== Mpst (3-mercaptopyruvate sulfurtransferase), Mus musculus [Q99J99] (entries 1 to 223 of 446) ==

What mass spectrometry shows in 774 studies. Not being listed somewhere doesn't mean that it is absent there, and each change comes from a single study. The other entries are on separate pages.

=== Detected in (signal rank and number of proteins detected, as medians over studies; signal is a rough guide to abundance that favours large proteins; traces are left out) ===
- colon absorptive progenitor cells [no. 56 of 1600 (1 study)]
- cecum [no. 120 of 4200 (1 study)]
- colon crypt stem cells [no. 86 of 1600 (1 study)]
- colon enterocytes [no. 120 of 1500 (1 study)]
- intestinal epithelial cells [no. 330 of 7300 (1 study)]
- rectus femoris muscle [no. 200 of 2700 (1 study)]
- colon secretory progenitor cells [no. 130 of 1100 (1 study)]
- large intestine [no. 420 of 7300 (1 study)]
- intestinal crypts [no. 340 of 4100 (1 study)]
- astrocytes [no. 510 of 6800 (2 studies, 370 to 650)]
- mixed forebrain culture [no. 390 of 3300 (1 study)]
- proximal colon [no. 530 of 5900 (1 study)]
- colon epithelial cells [no. 540 of 5800 (4 studies, 150 to 1200)]
- gonadal adipose tissue [no. 600 of 6400 (1 study)]
- kidney tubules [no. 610 of 6100 (2 studies, 570 to 650)]
- hepatocytes [no. 480 of 3600 (6 studies, 280 to 1100)]
- somatosensory cortex [no. 140 of 250 (1 study)]
- liver [no. 580 of 4500 (96 studies, middle half 430 to 900)]
- olfactory bulb [no. 500 of 3200 (2 studies, 320 to 670)]
- heart infarct border zone [no. 480 of 2900 (1 study)]
- colon epithelium (Mus musculus with Citrobacter rodentium) [no. 770 of 6300 (1 study)]
- mini-oocytes [no. 760 of 6000 (1 study)]
- embryonic cerebral cortex [no. 760 of 6200 (2 studies, 400 to 1100)]
- bone marrow monocytes [no. 650 of 4100 (1 study)]
- cultured hippocampal neurons [no. 710 of 4400 (1 study)]
- primary hepatocytes [no. 750 of 4900 (2 studies, 700 to 800)]
- colon (Mus musculus with Citrobacter rodentium) [no. 750 of 4700 (1 study)]
- plantaris muscle [no. 190 of 300 (1 study)]
- type II pneumocytes [no. 440 of 1600 (1 study)]
- brainstem [no. 800 of 5000 (2 studies, 760 to 850)]
- cecal contents (microbial community with Mus musculus) [no. 490 of 1800 (1 study)]
- tibialis anterior muscle [no. 520 of 2000 (3 studies, 410 to 680)]
- skeletal muscle [no. 690 of 3200 (17 studies, middle half 490 to 980)]
- kidney [no. 850 of 4800 (28 studies, middle half 660 to 1000)]
- colon tuft cells [no. 350 of 830 (1 study)]
- neuroblastoma tumor [no. 1100 of 8200 (2 studies, 1000 to 1200)]
- kidney (Mus musculus with Mouse kidney parvovirus) [no. 570 of 2100 (1 study)]
- cochlea [no. 450 of 1300 (1 study)]
- gastrocnemius muscle [no. 710 of 3100 (6 studies, 530 to 1000)]
- muscle-tendon junction [no. 750 of 3400 (1 study)]
- tendon [no. 780 of 3600 (1 study)]
- back skin [no. 800 of 3600 (1 study)]
- fetal liver HSPCs [no. 820 of 3800 (1 study)]
- pancreatic cancer organoids [no. 960 of 5100 (1 study)]
- nucleus accumbens [no. 980 of 5400 (1 study)]
- soleus muscle [no. 880 of 4200 (7 studies, 300 to 1300)]
- neural stem cells [no. 810 of 3600 (4 studies, 560 to 1800)]
- femur [no. 1100 of 6200 (1 study)]
- lung fibroblasts [no. 1100 of 7100 (1 study)]
- primary neurons [no. 1300 of 9200 (1 study)]
- LM3 cells [no. 1100 of 5800 (1 study)]
- Neuro-2a cells [no. 1000 of 5200 (4 studies, 890 to 1600)]
- pelvis [no. 1100 of 6100 (1 study)]
- Purkinje cells [no. 740 of 2600 (1 study)]
- alveolar type 2 cells [no. 890 of 3700 (1 study)]
- KPK cells [no. 880 of 3700 (1 study)]
- MII oocytes [no. 1100 of 5200 (3 studies, 910 to 1500)]
- reprogrammed hepatocytes [no. 910 of 3800 (1 study)]
- hippocampal neurons [no. 1300 of 7300 (2 studies, 1200 to 1400)]
- neocortex [no. 1100 of 5100 (1 study)]
- triceps brachii muscle [no. 680 of 2000 (1 study)]
- 4-cell embryo [no. 920 of 3600 (2 studies, 760 to 1100)]
- right ventricle [no. 1100 of 4800 (4 studies, 820 to 1200)]
- inhibitory forebrain neurons [no. 960 of 3800 (1 study)]
- kidney cortex [no. 640 of 1700 (1 study)]
- iKras PDAC cells [no. 1100 of 5100 (1 study)]
- forearm bone [no. 1300 of 6400 (1 study)]
- full-grown oocytes [no. 900 of 3200 (2 studies, 710 to 1100)]
- late 2-cell embryo [no. 1200 of 5200 (2 studies, 770 to 1500)]
- cortex [no. 930 of 3400 (4 studies, 750 to 1200)]
- late 1-cell embryo [no. 1200 of 5200 (2 studies, 810 to 1500)]
- C2C12 myoblasts [no. 660 of 1700 (1 study)]
- hypothalamus [no. 1300 of 6300 (5 studies, 510 to 2000)]
- germinal vesicle oocytes [no. 1000 of 3800 (2 studies, 980 to 1000)]
- cortical neurons [no. 1100 of 4900 (9 studies, middle half 890 to 1500)]
- 8-cell embryo [no. 1000 of 3900 (2 studies, 900 to 1100)]
- forebrain [no. 1400 of 7600 (1 study)]
- cortical neurons (Mus musculus with West Nile virus) [no. 1200 of 4800 (1 study)]
- C2C12 cells [no. 1300 of 6100 (2 studies, 1100 to 1500)]
- bone marrow [no. 1100 of 4400 (4 studies, 830 to 1600)]
- J774A.1 cells [no. 1300 of 5900 (1 study)]
- immortalized macrophages [no. 1000 of 3400 (2 studies, 900 to 1100)]
- small intestine epithelium [no. 1100 of 4200 (2 studies, 450 to 1800)]
- oocytes [no. 1000 of 3600 (5 studies, 620 to 1600)]
- brown adipose tissue [no. 1200 of 4500 (10 studies, middle half 1000 to 1900)]
- stomach [no. 1500 of 7700 (3 studies, 790 to 1600)]
- TtT/GF cells [no. 770 of 2000 (1 study)]
- colon [no. 1000 of 3300 (12 studies, middle half 830 to 1100)]
- reticulocytes [no. 780 of 2000 (1 study)]
- lacrimal gland [no. 680 of 1500 (1 study)]
- retinal progenitor cells [no. 1200 of 4700 (1 study)]
- distal colon [no. 1400 of 6000 (1 study)]
- RAW264.7 cells [no. 1200 of 4900 (5 studies, 980 to 2200)]
- neural progenitor cells [no. 1100 of 4000 (2 studies, 660 to 1600)]
- hematopoietic progenitor cells [no. 1500 of 6600 (1 study)]
- lens [no. 1000 of 3100 (2 studies, 990 to 1000)]
- morula [no. 1200 of 4300 (2 studies, 960 to 1400)]
- cortical thymic epithelial cells [no. 990 of 2900 (1 study)]
- muscle [no. 1100 of 3500 (2 studies, 940 to 1200)]
- lens fiber cells [no. 880 of 2300 (1 study)]
- MEF cells [no. 1300 of 5100 (1 study)]
- left ventricle [no. 1300 of 4700 (6 studies, 880 to 1600)]
- spleen [no. 1500 of 6300 (12 studies, middle half 1100 to 1800)]
- cortico-hippocampal neurons [no. 1100 of 3800 (1 study)]
- ileum [no. 1400 of 6100 (1 study)]
- C2C12 myotubes [no. 1100 of 3700 (4 studies, 880 to 1400)]
- AML cells [no. 1400 of 5600 (1 study)]
- brain [no. 1300 of 5000 (43 studies, middle half 1100 to 1600)]
- neural retina [no. 1500 of 6200 (2 studies, 1300 to 1700)]
- cerebral cortex [no. 1300 of 4500 (15 studies, middle half 940 to 1400)]
- posterior presomitic mesoderm [no. 1600 of 7400 (1 study)]
- skin fibroblasts [no. 1400 of 5400 (1 study)]
- BV-2 cells [no. 1500 of 6000 (5 studies, 1400 to 3200)]
- gastric epithelial cells [no. 1300 of 4400 (1 study)]
- heart [no. 1200 of 3700 (32 studies, middle half 840 to 1700)]
- heart left ventricle [no. 1000 of 2900 (7 studies, 520 to 2800)]
- dentate gyrus [no. 1200 of 3800 (2 studies, 890 to 1500)]
- mIMCD-3 cells [no. 1400 of 5100 (2 studies, 1300 to 1500)]
- CD4+ T cells [no. 1600 of 7100 (7 studies, 980 to 2800)]
- oocytes and preimplantation embryos [no. 1000 of 2600 (1 study)]
- hippocampus [no. 1300 of 4100 (42 studies, middle half 960 to 1500)]
- subcutaneous adipose tissue [no. 1600 of 6200 (2 studies, 1300 to 1800)]
- retina [no. 1300 of 4500 (12 studies, middle half 1000 to 1700)]
- diaphragm [no. 1600 of 6100 (1 study)]
- forepaw [no. 1200 of 3500 (1 study)]
- prefrontal cortex [no. 1500 of 5600 (4 studies, 1200 to 1800)]
- small cell lung cancer cells [no. 1500 of 5700 (1 study)]
- NIH-3T3 cells [no. 1400 of 4600 (8 studies, middle half 920 to 1500)]
- skeletal muscle fibers [no. 880 of 1800 (1 study)]
- nucleus pulposus [no. 1300 of 4300 (1 study)]
- epididymal white adipose tissue [no. 1400 of 4800 (5 studies, 670 to 2800)]
- cerebellum [no. 1300 of 3600 (9 studies, middle half 910 to 1300)]
- quadriceps muscle [no. 1200 of 3100 (3 studies, 990 to 1200)]
- paw skin [no. 1800 of 6900 (2 studies, 1400 to 2100)]
- cornea [no. 710 of 1100 (1 study)]
- anterior presomitic mesoderm [no. 1800 of 7500 (1 study)]
- head [no. 1600 of 5800 (1 study)]
- somites [no. 1900 of 7500 (1 study)]
- intestinal organoids [no. 1500 of 4600 (3 studies, 1400 to 2100)]
- naive CD4+ T cells [no. 1400 of 3800 (3 studies, 1300 to 1500)]
- bEnd.3 cells [no. 1600 of 5300 (2 studies)]
- corpus callosum [no. 1600 of 5100 (2 studies, 1500 to 1600)]
- KP-1 cells [no. 1300 of 3600 (1 study)]
- calvaria [no. 1500 of 4600 (1 study)]
- hematopoietic stem cells [no. 1600 of 5100 (2 studies, 990 to 2200)]
- Y1 cells [no. 1300 of 3400 (1 study)]
- EpH4 cells [no. 950 of 1800 (1 study)]
- pancreas [no. 1900 of 7000 (3 studies, 1400 to 2100)]
- brain endothelial cells [no. 1500 of 4300 (5 studies, 1200 to 2200)]
- AML12 cells [no. 1400 of 4100 (3 studies, 1100 to 1900)]
- testis [no. 1600 of 5200 (9 studies, middle half 1200 to 2400)]
- marginal zone B cells [no. 1600 of 4900 (1 study)]
- splenic marginal zone B cells [no. 1600 of 4900 (1 study)]
- 1-cell embryo [no. 1000 of 2000 (2 studies, 980 to 1100)]
- visceral adipose tissue [no. 1800 of 6300 (2 studies, 1600 to 2000)]
- pancreatic cancer cells [no. 1900 of 7100 (1 study)]
- aortic root [no. 1100 of 2400 (1 study)]
- lymph node fibroblastic reticular cells [no. 1200 of 2800 (1 study)]
- Hepa 1-6 cells [no. 1800 of 6100 (2 studies)]
- 2-cell embryo [no. 1000 of 1800 (2 studies, 960 to 1100)]
- cortical cultures [no. 1500 of 4200 (1 study)]
- NSC-34 cells [no. 1900 of 6300 (1 study)]
- colonic mucus [no. 930 of 1500 (1 study)]
- kidney medullary cells [no. 1500 of 4200 (1 study)]
- peritoneal macrophages [no. 2000 of 6800 (1 study)]
- calvarial osteoblasts [no. 1700 of 4800 (1 study)]
- lung tumor [no. 1700 of 5000 (2 studies, 950 to 2500)]
- ovary [no. 2000 of 6900 (2 studies, 1800 to 2300)]
- splenic red pulp macrophages [no. 2000 of 6400 (1 study)]
- Th2 cells [no. 2100 of 7200 (2 studies, 1600 to 2500)]
- metaphase II oocytes [no. 990 of 1600 (1 study)]
- Hoxb8-derived macrophages [no. 1800 of 5100 (2 studies, 1300 to 2300)]
- hippocampal slice culture [no. 1000 of 1800 (1 study)]
- lineage-negative bone marrow cells [no. 1600 of 4000 (1 study)]
- medial prefrontal cortex [no. 1200 of 2400 (1 study)]
- BMA3.1A7 cells [no. 1900 of 5500 (1 study)]
- sciatic nerve [no. 2000 of 6400 (5 studies, 1700 to 2300)]
- motor cortex [no. 1100 of 2100 (1 study)]
- spinal cord macrophages [no. 2300 of 8400 (1 study)]
- right atrium [no. 1900 of 5500 (2 studies, 1400 to 2300)]
- thalamus [no. 2400 of 8800 (1 study)]
- spinal cord [no. 1500 of 3400 (4 studies, 820 to 1600)]
- frontal cortex [no. 1700 of 4200 (1 study)]
- dentate gyrus granule cell layer [no. 1600 of 3700 (1 study)]
- adipose tissue [no. 2100 of 6500 (1 study)]
- preMegE bone marrow progenitors [no. 1700 of 4200 (1 study)]
- skin [no. 1300 of 2600 (3 studies, 1200 to 1900)]
- embryo [no. 1900 of 5400 (2 studies, 1500 to 2300)]
- mesangial cells [no. 1500 of 3500 (1 study)]
- lung adenocarcinoma cells [no. 1900 of 5500 (1 study)]
- activated splenocytes [no. 1800 of 5000 (1 study)]
- pancreatic epithelial cells [no. 1900 of 5400 (1 study)]
- bone marrow inflammatory monocytes [no. 2100 of 6700 (1 study)]
- glomerulus [no. 1900 of 5100 (4 studies, 1300 to 2200)]
- left atrium [no. 1900 of 5300 (2 studies, 1400 to 2400)]
- cardiac endothelial cells [no. 1200 of 2100 (1 study)]
- RAW264.7 cells (Mus musculus with Streptococcus suis) [no. 1400 of 2800 (1 study)]
- sperm [no. 1700 of 4200 (3 studies, 1100 to 2300)]
- spleen T cells [no. 1500 of 3300 (1 study)]
- subcutaneous white adipose tissue [no. 2100 of 6100 (3 studies, 670 to 2400)]
- lung [no. 2000 of 5700 (19 studies, middle half 1200 to 2500)]
- bone marrow neutrophils [no. 1700 of 4000 (3 studies, 1600 to 1800)]
- lung neutrophils [no. 1700 of 4000 (2 studies, 1600 to 1800)]
- Pfa1 embryonic fibroblasts [no. 1400 of 2800 (1 study)]
- hepatoma cells [no. 2500 of 8600 (1 study)]
- spleen B cells [no. 2100 of 5900 (2 studies, 2000 to 2200)]
- B cells [no. 2200 of 6800 (2 studies, 2200 to 2300)]
- cardiomyocytes [no. 1700 of 3900 (2 studies, 780 to 2600)]
- cerebral microvessels [no. 1300 of 2300 (1 study)]
- MH22a cells [no. 2200 of 6300 (1 study)]
- sublingual gland [no. 1700 of 3900 (1 study)]
- natural killer cells [no. 1800 of 4600 (2 studies, 1600 to 2100)]
- NCU10K cells [no. 1600 of 3600 (1 study)]
- kidney glomerulus [no. 2600 of 8800 (1 study)]
- glomerular endothelial cells [no. 1700 of 4000 (1 study)]
- renal proximal tubule cells [no. 1300 of 2000 (1 study)]
- Ba/F3 cells [no. 1900 of 4900 (3 studies, 1500 to 2700)]
- preCFU-E bone marrow progenitors [no. 1900 of 4400 (1 study)]
- preosteoclasts [no. 2100 of 5600 (1 study)]
- cultured microglia [no. 2400 of 7000 (1 study)]
- GT1-7 cells [no. 1800 of 4200 (1 study)]
- circle of Willis [no. 1800 of 4000 (1 study)]
- primary myoblasts [no. 2000 of 5000 (2 studies, 2000 to 2100)]